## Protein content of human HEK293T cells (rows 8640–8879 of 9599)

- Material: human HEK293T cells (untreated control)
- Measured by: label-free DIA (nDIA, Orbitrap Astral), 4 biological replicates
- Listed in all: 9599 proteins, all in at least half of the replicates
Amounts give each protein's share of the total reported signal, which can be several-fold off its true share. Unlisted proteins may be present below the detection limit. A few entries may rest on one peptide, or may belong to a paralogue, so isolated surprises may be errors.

{"Symbol": "CHAC1", "Share (ppm)": 2.7, "Found in": "4/4"}
{"Symbol": "PIGN", "Share (ppm)": 2.7, "Found in": "4/4"}
{"Symbol": "BRF2", "Share (ppm)": 2.7, "Found in": "4/4"}
{"Symbol": "SSH1", "Share (ppm)": 2.7, "Found in": "4/4"}
{"Symbol": "PPP2R5B", "Share (ppm)": 2.7, "Found in": "4/4"}
{"Symbol": "USP53", "Share (ppm)": 2.7, "Found in": "4/4"}
{"Symbol": "ZNF16", "Share (ppm)": 2.7, "Found in": "4/4"}
{"Symbol": "PLXNA3", "Share (ppm)": 2.7, "Found in": "4/4"}
{"Symbol": "KIAA0513", "Share (ppm)": 2.7, "Found in": "4/4"}
{"Symbol": "KDM4F", "Share (ppm)": 2.7, "Found in": "4/4"}
{"Symbol": "ABTB2", "Share (ppm)": 2.7, "Found in": "4/4"}
{"Symbol": "RNF168", "Share (ppm)": 2.7, "Found in": "4/4"}
{"Symbol": "RFESD", "Share (ppm)": 2.7, "Found in": "4/4"}
{"Symbol": "SAMD8", "Share (ppm)": 2.7, "Found in": "4/4"}
{"Symbol": "ZFP1", "Share (ppm)": 2.6, "Found in": "4/4"}
{"Symbol": "CCDC142", "Share (ppm)": 2.6, "Found in": "4/4"}
{"Symbol": "DLX6", "Share (ppm)": 2.6, "Found in": "4/4"}
{"Symbol": "FAM161A", "Share (ppm)": 2.6, "Found in": "4/4"}
{"Symbol": "ZNF195", "Share (ppm)": 2.6, "Found in": "4/4"}
{"Symbol": "CNTROB", "Share (ppm)": 2.6, "Found in": "4/4"}
{"Symbol": "DGCR2", "Share (ppm)": 2.6, "Found in": "4/4"}
{"Symbol": "PHF1", "Share (ppm)": 2.6, "Found in": "4/4"}
{"Symbol": "DUSP6", "Share (ppm)": 2.6, "Found in": "4/4"}
{"Symbol": "SNX13", "Share (ppm)": 2.6, "Found in": "4/4"}
{"Symbol": "AXIN1", "Share (ppm)": 2.6, "Found in": "4/4"}
{"Symbol": "NUDT7", "Share (ppm)": 2.6, "Found in": "4/4"}
{"Symbol": "RGPD5", "Share (ppm)": 2.6, "Found in": "4/4"}
{"Symbol": "ZNF420", "Share (ppm)": 2.6, "Found in": "4/4"}
{"Symbol": "PIGW", "Share (ppm)": 2.6, "Found in": "4/4"}
{"Symbol": "FAM83B", "Share (ppm)": 2.6, "Found in": "4/4"}
{"Symbol": "COL1A1", "Share (ppm)": 2.6, "Found in": "4/4"}
{"Symbol": "TUB", "Share (ppm)": 2.6, "Found in": "4/4"}
{"Symbol": "TCF4", "Share (ppm)": 2.6, "Found in": "4/4"}
{"Symbol": "YDJC", "Share (ppm)": 2.6, "Found in": "4/4"}
{"Symbol": "ZNF865", "Share (ppm)": 2.6, "Found in": "4/4"}
{"Symbol": "STC2", "Share (ppm)": 2.6, "Found in": "4/4"}
{"Symbol": "RAD51D", "Share (ppm)": 2.6, "Found in": "4/4"}
{"Symbol": "MPHOSPH9", "Share (ppm)": 2.6, "Found in": "4/4"}
{"Symbol": "ADGRB1", "Share (ppm)": 2.6, "Found in": "4/4"}
{"Symbol": "TMEM208", "Share (ppm)": 2.6, "Found in": "4/4"}
{"Symbol": "CHSY3", "Share (ppm)": 2.6, "Found in": "4/4"}
{"Symbol": "TAFAZZIN", "Share (ppm)": 2.6, "Found in": "4/4"}
{"Symbol": "GMCL1", "Share (ppm)": 2.6, "Found in": "4/4"}
{"Symbol": "NRIP1", "Share (ppm)": 2.6, "Found in": "4/4"}
{"Symbol": "CCDC126", "Share (ppm)": 2.6, "Found in": "4/4"}
{"Symbol": "GALNT16", "Share (ppm)": 2.6, "Found in": "4/4"}
{"Symbol": "JOSD2", "Share (ppm)": 2.6, "Found in": "4/4"}
{"Symbol": "ATF4", "Share (ppm)": 2.6, "Found in": "4/4"}
{"Symbol": "SERINC3", "Share (ppm)": 2.6, "Found in": "4/4"}
{"Symbol": "ZNF317", "Share (ppm)": 2.5, "Found in": "4/4"}
{"Symbol": "TECTA", "Share (ppm)": 2.5, "Found in": "4/4"}
{"Symbol": "RGS19", "Share (ppm)": 2.5, "Found in": "4/4"}
{"Symbol": "PRDM16", "Share (ppm)": 2.5, "Found in": "4/4"}
{"Symbol": "LIN52", "Share (ppm)": 2.5, "Found in": "4/4"}
{"Symbol": "C1orf43", "Share (ppm)": 2.5, "Found in": "4/4"}
{"Symbol": "TM7SF3", "Share (ppm)": 2.5, "Found in": "4/4"}
{"Symbol": "FAM135A", "Share (ppm)": 2.5, "Found in": "4/4"}
{"Symbol": "GREB1", "Share (ppm)": 2.5, "Found in": "4/4"}
{"Symbol": "EPHB1", "Share (ppm)": 2.5, "Found in": "4/4"}
{"Symbol": "FAM110B", "Share (ppm)": 2.5, "Found in": "4/4"}
{"Symbol": "BEND7", "Share (ppm)": 2.5, "Found in": "4/4"}
{"Symbol": "BBS10", "Share (ppm)": 2.5, "Found in": "4/4"}
{"Symbol": "PMS2CL", "Share (ppm)": 2.5, "Found in": "4/4"}
{"Symbol": "ZFPM1", "Share (ppm)": 2.5, "Found in": "4/4"}
{"Symbol": "ZNF430", "Share (ppm)": 2.5, "Found in": "4/4"}
{"Symbol": "NUDT14", "Share (ppm)": 2.5, "Found in": "2/4"}
{"Symbol": "GK5", "Share (ppm)": 2.5, "Found in": "4/4"}
{"Symbol": "SH2D5", "Share (ppm)": 2.5, "Found in": "4/4"}
{"Symbol": "TMEM268", "Share (ppm)": 2.5, "Found in": "4/4"}
{"Symbol": "GLMP", "Share (ppm)": 2.5, "Found in": "4/4"}
{"Symbol": "CLIP4", "Share (ppm)": 2.5, "Found in": "4/4"}
{"Symbol": "KCTD21", "Share (ppm)": 2.5, "Found in": "4/4"}
{"Symbol": "SLC2A6", "Share (ppm)": 2.5, "Found in": "4/4"}
{"Symbol": "ZNF773", "Share (ppm)": 2.5, "Found in": "4/4"}
{"Symbol": "CDC42EP3", "Share (ppm)": 2.5, "Found in": "4/4"}
{"Symbol": "ZNF239", "Share (ppm)": 2.5, "Found in": "4/4"}
{"Symbol": "CCDC61", "Share (ppm)": 2.5, "Found in": "4/4"}
{"Symbol": "FAM185A", "Share (ppm)": 2.5, "Found in": "4/4"}
{"Symbol": "SNX22", "Share (ppm)": 2.5, "Found in": "4/4"}
{"Symbol": "SPTB", "Share (ppm)": 2.5, "Found in": "3/4"}
{"Symbol": "ZNF324", "Share (ppm)": 2.5, "Found in": "4/4"}
{"Symbol": "TMEM219", "Share (ppm)": 2.5, "Found in": "4/4"}
{"Symbol": "INPP5E", "Share (ppm)": 2.5, "Found in": "4/4"}
{"Symbol": "HMGXB3", "Share (ppm)": 2.5, "Found in": "4/4"}
{"Symbol": "TMEM59", "Share (ppm)": 2.5, "Found in": "4/4"}
{"Symbol": "FNIP1", "Share (ppm)": 2.5, "Found in": "4/4"}
{"Symbol": "DOK1", "Share (ppm)": 2.5, "Found in": "4/4"}
{"Symbol": "ID4", "Share (ppm)": 2.5, "Found in": "4/4"}
{"Symbol": "MAPKBP1", "Share (ppm)": 2.5, "Found in": "4/4"}
{"Symbol": "ZNF354A", "Share (ppm)": 2.5, "Found in": "4/4"}
{"Symbol": "PIGQ", "Share (ppm)": 2.5, "Found in": "4/4"}
{"Symbol": "ELK1", "Share (ppm)": 2.5, "Found in": "4/4"}
{"Symbol": "DPH7", "Share (ppm)": 2.5, "Found in": "4/4"}
{"Symbol": "PGBD3", "Share (ppm)": 2.4, "Found in": "4/4"}
{"Symbol": "LRP11", "Share (ppm)": 2.4, "Found in": "4/4"}
{"Symbol": "AMER1", "Share (ppm)": 2.4, "Found in": "4/4"}
{"Symbol": "MIGA2", "Share (ppm)": 2.4, "Found in": "4/4"}
{"Symbol": "ANKRD13B", "Share (ppm)": 2.4, "Found in": "4/4"}
{"Symbol": "NAPB", "Share (ppm)": 2.4, "Found in": "4/4"}
{"Symbol": "PALM3", "Share (ppm)": 2.4, "Found in": "4/4"}
{"Symbol": "SLC22A5", "Share (ppm)": 2.4, "Found in": "4/4"}
{"Symbol": "ZSCAN29", "Share (ppm)": 2.4, "Found in": "4/4"}
{"Symbol": "SENP5", "Share (ppm)": 2.4, "Found in": "4/4"}
{"Symbol": "ART5", "Share (ppm)": 2.4, "Found in": "4/4"}
{"Symbol": "PDPN", "Share (ppm)": 2.4, "Found in": "4/4"}
{"Symbol": "PCBP3", "Share (ppm)": 2.4, "Found in": "4/4"}
{"Symbol": "SDHAF1", "Share (ppm)": 2.4, "Found in": "4/4"}
{"Symbol": "DSE", "Share (ppm)": 2.4, "Found in": "4/4"}
{"Symbol": "ZNF408", "Share (ppm)": 2.4, "Found in": "4/4"}
{"Symbol": "TRAK2", "Share (ppm)": 2.4, "Found in": "4/4"}
{"Symbol": "CPTP", "Share (ppm)": 2.4, "Found in": "4/4"}
{"Symbol": "MAGEF1", "Share (ppm)": 2.4, "Found in": "4/4"}
{"Symbol": "SRF", "Share (ppm)": 2.4, "Found in": "4/4"}
{"Symbol": "IFT43", "Share (ppm)": 2.4, "Found in": "4/4"}
{"Symbol": "GTF3C6", "Share (ppm)": 2.4, "Found in": "4/4"}
{"Symbol": "TTLL4", "Share (ppm)": 2.4, "Found in": "4/4"}
{"Symbol": "BSN", "Share (ppm)": 2.4, "Found in": "4/4"}
{"Symbol": "P2RX4", "Share (ppm)": 2.4, "Found in": "4/4"}
{"Symbol": "FRMD4A", "Share (ppm)": 2.4, "Found in": "4/4"}
{"Symbol": "RNF115", "Share (ppm)": 2.4, "Found in": "4/4"}
{"Symbol": "FGFR1", "Share (ppm)": 2.4, "Found in": "4/4"}
{"Symbol": "ST6GALNAC4", "Share (ppm)": 2.4, "Found in": "4/4"}
{"Symbol": "MEGF8", "Share (ppm)": 2.4, "Found in": "4/4"}
{"Symbol": "RESF1", "Share (ppm)": 2.4, "Found in": "4/4"}
{"Symbol": "STOML1", "Share (ppm)": 2.4, "Found in": "4/4"}
{"Symbol": "CTSV", "Share (ppm)": 2.4, "Found in": "4/4"}
{"Symbol": "SOX5", "Share (ppm)": 2.4, "Found in": "4/4"}
{"Symbol": "IL10RB", "Share (ppm)": 2.4, "Found in": "4/4"}
{"Symbol": "PAIP2B", "Share (ppm)": 2.4, "Found in": "4/4"}
{"Symbol": "ZNF670", "Share (ppm)": 2.4, "Found in": "4/4"}
{"Symbol": "SIRT7", "Share (ppm)": 2.4, "Found in": "4/4"}
{"Symbol": "ZNF780A", "Share (ppm)": 2.4, "Found in": "4/4"}
{"Symbol": "TFPI", "Share (ppm)": 2.4, "Found in": "3/4"}
{"Symbol": "ZNF708", "Share (ppm)": 2.3, "Found in": "4/4"}
{"Symbol": "PTPRM", "Share (ppm)": 2.3, "Found in": "4/4"}
{"Symbol": "ZMYM5", "Share (ppm)": 2.3, "Found in": "4/4"}
{"Symbol": "FAM118A", "Share (ppm)": 2.3, "Found in": "4/4"}
{"Symbol": "PACRGL", "Share (ppm)": 2.3, "Found in": "4/4"}
{"Symbol": "STARD3", "Share (ppm)": 2.3, "Found in": "4/4"}
{"Symbol": "ZNF32", "Share (ppm)": 2.3, "Found in": "4/4"}
{"Symbol": "TM2D1", "Share (ppm)": 2.3, "Found in": "4/4"}
{"Symbol": "KICS2", "Share (ppm)": 2.3, "Found in": "4/4"}
{"Symbol": "WHAMM", "Share (ppm)": 2.3, "Found in": "4/4"}
{"Symbol": "ADIPOR1", "Share (ppm)": 2.3, "Found in": "4/4"}
{"Symbol": "STMN3", "Share (ppm)": 2.3, "Found in": "4/4"}
{"Symbol": "HOXC9", "Share (ppm)": 2.3, "Found in": "4/4"}
{"Symbol": "OCC1", "Share (ppm)": 2.3, "Found in": "4/4"}
{"Symbol": "N4BP2L2", "Share (ppm)": 2.3, "Found in": "4/4"}
{"Symbol": "TMEM39A", "Share (ppm)": 2.3, "Found in": "4/4"}
{"Symbol": "C5orf63", "Share (ppm)": 2.3, "Found in": "4/4"}
{"Symbol": "AKIRIN1", "Share (ppm)": 2.3, "Found in": "4/4"}
{"Symbol": "SFXN5", "Share (ppm)": 2.3, "Found in": "4/4"}
{"Symbol": "B3GNTL1", "Share (ppm)": 2.3, "Found in": "4/4"}
{"Symbol": "MYO5B", "Share (ppm)": 2.3, "Found in": "4/4"}
{"Symbol": "ZNF224", "Share (ppm)": 2.3, "Found in": "4/4"}
{"Symbol": "CRY2", "Share (ppm)": 2.3, "Found in": "4/4"}
{"Symbol": "GAS8", "Share (ppm)": 2.3, "Found in": "4/4"}
{"Symbol": "ZNF268", "Share (ppm)": 2.3, "Found in": "4/4"}
{"Symbol": "POLM", "Share (ppm)": 2.3, "Found in": "4/4"}
{"Symbol": "UVSSA", "Share (ppm)": 2.3, "Found in": "4/4"}
{"Symbol": "NFKBIL1", "Share (ppm)": 2.3, "Found in": "4/4"}
{"Symbol": "ANKIB1", "Share (ppm)": 2.3, "Found in": "4/4"}
{"Symbol": "XRCC2", "Share (ppm)": 2.3, "Found in": "4/4"}
{"Symbol": "RAB1C", "Share (ppm)": 2.3, "Found in": "4/4"}
{"Symbol": "ASPHD2", "Share (ppm)": 2.3, "Found in": "4/4"}
{"Symbol": "FUT11", "Share (ppm)": 2.3, "Found in": "4/4"}
{"Symbol": "RAB30", "Share (ppm)": 2.3, "Found in": "4/4"}
{"Symbol": "PKIB", "Share (ppm)": 2.3, "Found in": "4/4"}
{"Symbol": "UNC5C", "Share (ppm)": 2.3, "Found in": "4/4"}
{"Symbol": "MYNN", "Share (ppm)": 2.3, "Found in": "4/4"}
{"Symbol": "ZGRF1", "Share (ppm)": 2.3, "Found in": "4/4"}
{"Symbol": "NTAQ1", "Share (ppm)": 2.3, "Found in": "4/4"}
{"Symbol": "CEP85L", "Share (ppm)": 2.3, "Found in": "4/4"}
{"Symbol": "CCNQ", "Share (ppm)": 2.3, "Found in": "4/4"}
{"Symbol": "SIRPB1", "Share (ppm)": 2.3, "Found in": "4/4"}
{"Symbol": "GREB1L", "Share (ppm)": 2.3, "Found in": "4/4"}
{"Symbol": "DACH2", "Share (ppm)": 2.3, "Found in": "4/4"}
{"Symbol": "CILP2", "Share (ppm)": 2.3, "Found in": "4/4"}
{"Symbol": "CCR9", "Share (ppm)": 2.3, "Found in": "4/4"}
{"Symbol": "ADGRL3", "Share (ppm)": 2.3, "Found in": "4/4"}
{"Symbol": "NT5C1A", "Share (ppm)": 2.3, "Found in": "4/4"}
{"Symbol": "RGPD2", "Share (ppm)": 2.2, "Found in": "4/4"}
{"Symbol": "CDC25B", "Share (ppm)": 2.2, "Found in": "4/4"}
{"Symbol": "RIC1", "Share (ppm)": 2.2, "Found in": "4/4"}
{"Symbol": "ZCCHC14", "Share (ppm)": 2.2, "Found in": "4/4"}
{"Symbol": "ANGEL1", "Share (ppm)": 2.2, "Found in": "4/4"}
{"Symbol": "RHOBTB3", "Share (ppm)": 2.2, "Found in": "4/4"}
{"Symbol": "BTN2A2", "Share (ppm)": 2.2, "Found in": "4/4"}
{"Symbol": "ZNF791", "Share (ppm)": 2.2, "Found in": "4/4"}
{"Symbol": "ZFP37", "Share (ppm)": 2.2, "Found in": "4/4"}
{"Symbol": "TINF2", "Share (ppm)": 2.2, "Found in": "4/4"}
{"Symbol": "BCL7A", "Share (ppm)": 2.2, "Found in": "4/4"}
{"Symbol": "RTL6", "Share (ppm)": 2.2, "Found in": "4/4"}
{"Symbol": "CEP57L1", "Share (ppm)": 2.2, "Found in": "4/4"}
{"Symbol": "ZNF319", "Share (ppm)": 2.2, "Found in": "4/4"}
{"Symbol": "TIGD5", "Share (ppm)": 2.2, "Found in": "4/4"}
{"Symbol": "ZNF3", "Share (ppm)": 2.2, "Found in": "4/4"}
{"Symbol": "TRMT12", "Share (ppm)": 2.2, "Found in": "4/4"}
{"Symbol": "LIPT1", "Share (ppm)": 2.2, "Found in": "4/4"}
{"Symbol": "ZNF581", "Share (ppm)": 2.2, "Found in": "4/4"}
{"Symbol": "NUDT18", "Share (ppm)": 2.2, "Found in": "4/4"}
{"Symbol": "CCHCR1", "Share (ppm)": 2.2, "Found in": "4/4"}
{"Symbol": "PLEKHA7", "Share (ppm)": 2.2, "Found in": "4/4"}
{"Symbol": "SNAI2", "Share (ppm)": 2.2, "Found in": "4/4"}
{"Symbol": "RBM18", "Share (ppm)": 2.2, "Found in": "4/4"}
{"Symbol": "TMCO4", "Share (ppm)": 2.2, "Found in": "4/4"}
{"Symbol": "ANKS6", "Share (ppm)": 2.2, "Found in": "4/4"}
{"Symbol": "POSTN", "Share (ppm)": 2.2, "Found in": "3/4"}
{"Symbol": "ZNF142", "Share (ppm)": 2.2, "Found in": "4/4"}
{"Symbol": "FRAS1", "Share (ppm)": 2.2, "Found in": "4/4"}
{"Symbol": "BAHD1", "Share (ppm)": 2.2, "Found in": "4/4"}
{"Symbol": "JOSD1", "Share (ppm)": 2.2, "Found in": "4/4"}
{"Symbol": "SLC41A3", "Share (ppm)": 2.2, "Found in": "4/4"}
{"Symbol": "CREM", "Share (ppm)": 2.2, "Found in": "4/4"}
{"Symbol": "ATF3", "Share (ppm)": 2.2, "Found in": "4/4"}
{"Symbol": "TMEM120B", "Share (ppm)": 2.2, "Found in": "4/4"}
{"Symbol": "KDM4C", "Share (ppm)": 2.2, "Found in": "4/4"}
{"Symbol": "FRAT2", "Share (ppm)": 2.2, "Found in": "4/4"}
{"Symbol": "TCTN2", "Share (ppm)": 2.2, "Found in": "4/4"}
{"Symbol": "SEMA3C", "Share (ppm)": 2.2, "Found in": "4/4"}
{"Symbol": "CYP27C1", "Share (ppm)": 2.2, "Found in": "4/4"}
{"Symbol": "REST", "Share (ppm)": 2.2, "Found in": "4/4"}
{"Symbol": "RAB9B", "Share (ppm)": 2.2, "Found in": "4/4"}
{"Symbol": "MSANTD4", "Share (ppm)": 2.2, "Found in": "4/4"}
{"Symbol": "ZNF845", "Share (ppm)": 2.2, "Found in": "4/4"}
{"Symbol": "PCBP4", "Share (ppm)": 2.2, "Found in": "4/4"}
{"Symbol": "FOXN3", "Share (ppm)": 2.2, "Found in": "4/4"}
{"Symbol": "PRSS23", "Share (ppm)": 2.2, "Found in": "4/4"}
{"Symbol": "ASB7", "Share (ppm)": 2.2, "Found in": "4/4"}
{"Symbol": "EGFLAM", "Share (ppm)": 2.2, "Found in": "4/4"}
{"Symbol": "RPUSD1", "Share (ppm)": 2.2, "Found in": "4/4"}
{"Symbol": "ZNF552", "Share (ppm)": 2.2, "Found in": "4/4"}
{"Symbol": "ICA1L", "Share (ppm)": 2.2, "Found in": "4/4"}
{"Symbol": "SOX13", "Share (ppm)": 2.2, "Found in": "4/4"}
{"Symbol": "FEM1A", "Share (ppm)": 2.2, "Found in": "4/4"}
{"Symbol": "JRK", "Share (ppm)": 2.2, "Found in": "4/4"}
{"Symbol": "REX1BD", "Share (ppm)": 2.2, "Found in": "4/4"}
{"Symbol": "RGS12", "Share (ppm)": 2.2, "Found in": "4/4"}
{"Symbol": "ENDOV", "Share (ppm)": 2.2, "Found in": "4/4"}
{"Symbol": "MARCHF7", "Share (ppm)": 2.2, "Found in": "4/4"}